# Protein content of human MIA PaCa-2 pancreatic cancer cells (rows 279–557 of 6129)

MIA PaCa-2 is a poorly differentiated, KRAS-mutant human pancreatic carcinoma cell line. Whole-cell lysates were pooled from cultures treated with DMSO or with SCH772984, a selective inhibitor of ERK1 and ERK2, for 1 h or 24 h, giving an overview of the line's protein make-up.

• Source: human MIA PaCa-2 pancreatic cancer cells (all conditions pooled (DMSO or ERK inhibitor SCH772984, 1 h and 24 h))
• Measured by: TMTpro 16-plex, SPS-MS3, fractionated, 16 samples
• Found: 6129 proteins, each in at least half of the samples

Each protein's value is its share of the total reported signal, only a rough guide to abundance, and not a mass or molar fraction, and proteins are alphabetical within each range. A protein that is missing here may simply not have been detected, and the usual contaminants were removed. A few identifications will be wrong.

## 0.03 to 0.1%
gene	protein_name
ABCE1	ATP-binding cassette sub-family E member 1
ACAA2	3-ketoacyl-CoA thiolase, mitochondrial
ACACA	Acetyl-CoA carboxylase 1
ACOT7	Cytosolic acyl coenzyme A thioester hydrolase
ADAR	Double-stranded RNA-specific adenosine deaminase
AK2	Adenylate kinase 2, mitochondrial
ALDH1A3	Retinaldehyde dehydrogenase 3
ALDOC	Fructose-bisphosphate aldolase C
ANP32A	Acidic leucine-rich nuclear phosphoprotein 32 family member A
ANXA6	Annexin A6
AP2A1	AP-2 complex subunit alpha-1
AP3B1	AP-3 complex subunit beta-1
ARCN1	Coatomer subunit delta
ARF1	ADP-ribosylation factor 1
ASNS	Asparagine synthetase [glutamine-hydrolyzing]
ATP1A1	Sodium/potassium-transporting ATPase subunit alpha-1
ATP2A2	Sarcoplasmic/endoplasmic reticulum calcium ATPase 2
ATP5PD	ATP synthase peripheral stalk subunit d, mitochondrial
BCAP31	B-cell receptor-associated protein 31
BTF3	Transcription factor BTF3
BZW2	eIF5-mimic protein 1
C1QBP	Complement component 1 Q subcomponent-binding protein, mitochondrial
CALU	Calumenin
CAPRIN1	Caprin-1
CAPZA1	F-actin-capping protein subunit alpha-1
CAST	Calpastatin
CAVIN2	Caveolae-associated protein 2
CBX1	Chromobox protein homolog 1
CBX3	Chromobox protein homolog 3
CCAR2	Cell cycle and apoptosis regulator protein 2
CKAP4	Cytoskeleton-associated protein 4
CNBP	CCHC-type zinc finger nucleic acid binding protein
CNDP2	Cytosolic non-specific dipeptidase
CNOT1	CCR4-NOT transcription complex subunit 1
COPA	Coatomer subunit alpha
COPB1	Coatomer subunit beta
COPB2	Coatomer subunit beta'
COPG1	Coatomer subunit gamma-1
CRAT	Carnitine O-acetyltransferase
CSDE1	Cold shock domain-containing protein E1
CTSD	Cathepsin D
CUL4B	Cullin-4B
DARS1	Aspartate--tRNA ligase, cytoplasmic
DBN1	Drebrin
DDB1	DNA damage-binding protein 1
DDX1	ATP-dependent RNA helicase DDX1
DDX17	Probable ATP-dependent RNA helicase DDX17
DHX15	ATP-dependent RNA helicase DHX15
DHX30	ATP-dependent RNA helicase DHX30
DIAPH1	Protein diaphanous homolog 1
DKC1	H/ACA ribonucleoprotein complex subunit DKC1
DNAJA1	DnaJ homolog subfamily A member 1
DNAJB1	DnaJ homolog subfamily B member 1
DNAJC13	DnaJ homolog subfamily C member 13
DNAJC8	DnaJ homolog subfamily C member 8
DNM1L	Dynamin-1-like protein
DNMT1	DNA (cytosine-5)-methyltransferase 1
ECHS1	Enoyl-CoA hydratase, mitochondrial
ECPAS	Proteasome adapter and scaffold protein ECM29
EEA1	Early endosome antigen 1
EEF1A2	Elongation factor 1-alpha 2
EEF1D	Elongation factor 1-delta
EIF2S1	Eukaryotic translation initiation factor 2 subunit 1
EIF2S2	Eukaryotic translation initiation factor 2 subunit 2
EIF3I	Eukaryotic translation initiation factor 3 subunit I
EIF3L	Eukaryotic translation initiation factor 3 subunit L
EIF4G2	Eukaryotic translation initiation factor 4 gamma 2
EIF5A/EIF5AL1	Eukaryotic translation initiation factor 5A-1
ELAC2	Zinc phosphodiesterase ELAC protein 2
ERP29	Endoplasmic reticulum resident protein 29
ESD	S-formylglutathione hydrolase
FARSB	Phenylalanine--tRNA ligase beta subunit
FBL	rRNA 2'-O-methyltransferase fibrillarin
FUBP1	Far upstream element-binding protein 1
GANAB	Neutral alpha-glucosidase AB
GEMIN5	Gem-associated protein 5
GFM1	Elongation factor G, mitochondrial
GLO1	Lactoylglutathione lyase
GLRX3	Glutaredoxin-3
GNPDA1	Glucosamine-6-phosphate deaminase 1
GOT1	Aspartate aminotransferase, cytoplasmic
GRPEL1	GrpE protein homolog 1, mitochondrial
GSPT1	Eukaryotic peptide chain release factor GTP-binding subunit ERF3A
H1-4	Histone H1.4
H1-5	Histone H1.5
HARS1	Histidine--tRNA ligase, cytoplasmic
HDGF	Hepatoma-derived growth factor
HEATR1	HEAT repeat-containing protein 1
HK1	Hexokinase-1
HNRNPDL	Heterogeneous nuclear ribonucleoprotein D-like
HNRNPUL1	Heterogeneous nuclear ribonucleoprotein U-like protein 1
HNRNPUL2	Heterogeneous nuclear ribonucleoprotein U-like protein 2
HP1BP3	Heterochromatin protein 1-binding protein 3
HPRT1	Hypoxanthine-guanine phosphoribosyltransferase
HSD17B10	3-hydroxyacyl-CoA dehydrogenase type-2
HSP90AB4P	Putative heat shock protein HSP 90-beta 4
HUWE1	E3 ubiquitin-protein ligase HUWE1
HYOU1	Hypoxia up-regulated protein 1
IARS2	Isoleucine--tRNA ligase, mitochondrial
IDH2	Isocitrate dehydrogenase [NADP], mitochondrial
IGF2BP3	Insulin-like growth factor 2 mRNA-binding protein 3
IMMT	MICOS complex subunit MIC60
IPO4	Importin-4
ITGB1	Integrin beta-1
JPT2	Jupiter microtubule associated homolog 2
KARS1	Lysine--tRNA ligase
KHDRBS1	KH domain-containing, RNA-binding, signal transduction-associated protein 1
KPNA2	Importin subunit alpha-1
KPNA6	Importin subunit alpha-7
LAP3	Cytosol aminopeptidase
LARP1	La-related protein 1
LASP1	LIM and SH3 domain protein 1
LGALS3	Galectin-3
LIMA1	LIM domain and actin-binding protein 1
LMNB2	Lamin-B2
LTA4H	Leukotriene A-4 hydrolase
MACF1	Microtubule-actin cross-linking factor 1, isoforms 1/2/3/4/5
MAPRE1	Microtubule-associated protein RP/EB family member 1
MARS1	Methionine--tRNA ligase, cytoplasmic
MCM2	DNA replication licensing factor MCM2
MCM4	DNA replication licensing factor MCM4
MCM5	DNA replication licensing factor MCM5
MCM6	DNA replication licensing factor MCM6
MCM7	DNA replication licensing factor MCM7
MDH1	Malate dehydrogenase, cytoplasmic
MDN1	Midasin
ME2	NAD-dependent malic enzyme, mitochondrial
MIF	Macrophage migration inhibitory factor
MSH6	DNA mismatch repair protein Msh6
MYO1C	Unconventional myosin-Ic
NAA15	N-alpha-acetyltransferase 15, NatA auxiliary subunit
NAP1L4	Nucleosome assembly protein 1-like 4
NARS1	Asparagine--tRNA ligase, cytoplasmic
NASP	Nuclear autoantigenic sperm protein
NCAPD2	Condensin complex subunit 1
NCKAP1	Nck-associated protein 1
NOLC1	Nucleolar and coiled-body phosphoprotein 1
NOP2	28S rRNA (cytosine(4447)-C(5))-methyltransferase
NOP56	Nucleolar protein 56
NOP58	Nucleolar protein 58
NQO1	NAD(P)H dehydrogenase [quinone] 1
NSUN2	RNA cytosine C(5)-methyltransferase NSUN2
NUDC	Nuclear migration protein nudC
NUMA1	Nuclear mitotic apparatus protein 1
NUP205	Nuclear pore complex protein Nup205
OGDH	2-oxoglutarate dehydrogenase complex component E1
PA2G4	Proliferation-associated protein 2G4
PABPC1/PABPC3	Polyadenylate-binding protein 1
PAICS	Bifunctional phosphoribosylaminoimidazole carboxylase/phosphoribosylaminoimidazole succinocarboxamide synthetase
PAK2	Serine/threonine-protein kinase PAK 2
PARK7	Parkinson disease protein 7
PCK2	Phosphoenolpyruvate carboxykinase [GTP], mitochondrial
PCMT1	Protein-L-isoaspartate(D-aspartate) O-methyltransferase
PDCD11	Protein RRP5 homolog
PDCD6IP	Programmed cell death 6-interacting protein
PFKL	ATP-dependent 6-phosphofructokinase, liver type
PFKP	ATP-dependent 6-phosphofructokinase, platelet type
PHB1	Prohibitin 1
PHB2	Prohibitin-2
PHGDH	D-3-phosphoglycerate dehydrogenase
PITRM1	Presequence protease, mitochondrial
PLOD1	Procollagen-lysine,2-oxoglutarate 5-dioxygenase 1
PNP	Purine nucleoside phosphorylase
POLR2A	DNA-directed RNA polymerase II subunit RPB1
PPA1	Inorganic pyrophosphatase
PPM1G	Protein phosphatase 1G
PREP	Prolyl endopeptidase
PRKCSH	Glucosidase 2 subunit beta
PRMT5	Protein arginine N-methyltransferase 5
PRRC2C	Protein PRRC2C
PSAT1	Phosphoserine aminotransferase
PSIP1	PC4 and SFRS1-interacting protein
PSMA1	Proteasome subunit alpha type-1
PSMA5	Proteasome subunit alpha type-5
PSMA6	Proteasome subunit alpha type-6
PSMB3	Proteasome subunit beta type-3
PSMC1	26S proteasome regulatory subunit 4
PSMC2	26S proteasome regulatory subunit 7
PSMC5	26S proteasome regulatory subunit 8
PSMD1	26S proteasome non-ATPase regulatory subunit 1
PSMD3	26S proteasome non-ATPase regulatory subunit 3
PSME1	Proteasome activator complex subunit 1
PTMA	Prothymosin alpha
PUF60	Poly(U)-binding-splicing factor PUF60
PYGL	Glycogen phosphorylase, liver form
RAB7A	Ras-related protein Rab-7a
RAD23B	UV excision repair protein RAD23 homolog B
RAD50	DNA repair protein RAD50
RAN	GTP-binding nuclear protein Ran
RANGAP1	Ran GTPase-activating protein 1
RBBP7	Histone-binding protein RBBP7
RBM39	RNA-binding protein 39
RCC2	Protein RCC2
RNF213	E3 ubiquitin-protein ligase RNF213
RNPEP	Aminopeptidase B
RPL10	Large ribosomal subunit protein uL16
RPL12	Large ribosomal subunit protein uL11
RPL13	Large ribosomal subunit protein eL13
RPL21	Large ribosomal subunit protein eL21
RPL23	Large ribosomal subunit protein uL14
RPL23A	Large ribosomal subunit protein uL23
RPL27	Large ribosomal subunit protein eL27
RPL30	Large ribosomal subunit protein eL30
RPL32	Large ribosomal subunit protein eL32
RPL7	Large ribosomal subunit protein uL30
RPN1	Dolichyl-diphosphooligosaccharide--protein glycosyltransferase subunit 1
RPN2	Dolichyl-diphosphooligosaccharide--protein glycosyltransferase subunit 2
RPS11	Small ribosomal subunit protein uS17
RPS12	Small ribosomal subunit protein eS12
RPS13	Small ribosomal subunit protein uS15
RPS17	Small ribosomal subunit protein eS17
RPS18	Small ribosomal subunit protein uS13
RPS23	Small ribosomal subunit protein uS12
RPS26/RPS26P11	Small ribosomal subunit protein eS26
RPS6	Small ribosomal subunit protein eS6
RPS7	Small ribosomal subunit protein eS7
RPSA/RPSA2	Small ribosomal subunit protein uS2
RRM1	Ribonucleoside-diphosphate reductase large subunit
RRM2	Ribonucleoside-diphosphate reductase subunit M2
RSL1D1	Ribosomal L1 domain-containing protein 1
RTCB	RNA-splicing ligase RtcB homolog
RTRAF	RNA transcription, translation and transport factor protein
S100A13	Protein S100-A13
SAFB	Scaffold attachment factor B1
SDHA	Succinate dehydrogenase [ubiquinone] flavoprotein subunit, mitochondrial
SERPINB6	Serpin B6
SERPINB9	Serpin B9
SF3A1	Splicing factor 3A subunit 1
SHMT2	Serine hydroxymethyltransferase, mitochondrial
SLK	STE20-like serine/threonine-protein kinase
SMAP	Small acidic protein
SMCHD1	Structural maintenance of chromosomes flexible hinge domain-containing protein 1
SMS	Spermine synthase
SNCG	Gamma-synuclein
SNRNP70	U1 small nuclear ribonucleoprotein 70 kDa
SNRPB/SNRPN	Small nuclear ribonucleoprotein-associated proteins B and B'
SON	Protein SON
SPAG9	C-Jun-amino-terminal kinase-interacting protein 4
SPR	Sepiapterin reductase
SRP14	Signal recognition particle 14 kDa protein
SRP68	Signal recognition particle subunit SRP68
SRP72	Signal recognition particle subunit SRP72
SRRM2	Serine/arginine repetitive matrix protein 2
SRRT	Serrate RNA effector molecule homolog
SRSF11	Serine/arginine-rich splicing factor 11
SRSF3	Serine/arginine-rich splicing factor 3
SSRP1	FACT complex subunit SSRP1
ST13/ST13P5/ST13P4	Hsc70-interacting protein
STRAP	Serine-threonine kinase receptor-associated protein
SUMO2	Small ubiquitin-related modifier 2
TAF15	TATA-binding protein-associated factor 2N
TALDO1	Transaldolase
TARS1	Threonine--tRNA ligase 1, cytoplasmic
TBCA	Tubulin-specific chaperone A
TMPO	Lamina-associated polypeptide 2, isoform alpha
TMSB4X	Thymosin beta-4
TOP1	DNA topoisomerase 1
TOP2A	DNA topoisomerase 2-alpha
TRAP1	Heat shock protein 75 kDa, mitochondrial
TRIM25	E3 ubiquitin/ISG15 ligase TRIM25
TTLL12	Tubulin--tyrosine ligase-like protein 12
TUBA1A/TUBA3D/TUBA3C/…	Tubulin alpha-1A chain
TXNRD1	Thioredoxin reductase 1, cytoplasmic
UAP1	UDP-N-acetylhexosamine pyrophosphorylase
UBA2	SUMO-activating enzyme subunit 2
UBAP2L	Ubiquitin-associated protein 2-like
UBR4	E3 ubiquitin-protein ligase UBR4
UPF1	Regulator of nonsense transcripts 1
USP14	Ubiquitin carboxyl-terminal hydrolase 14
USP5	Ubiquitin carboxyl-terminal hydrolase 5
VARS1	Valine--tRNA ligase
VDAC2	Non-selective voltage-gated ion channel VDAC2
VDAC3	Non-selective voltage-gated ion channel VDAC3
XPO5	Exportin-5
YARS1	Tyrosine--tRNA ligase, cytoplasmic
YWHAB	14-3-3 protein beta/alpha
YWHAG	14-3-3 protein gamma
ZC3H15	Zinc finger CCCH domain-containing protein 15
ZFR	Zinc finger RNA-binding protein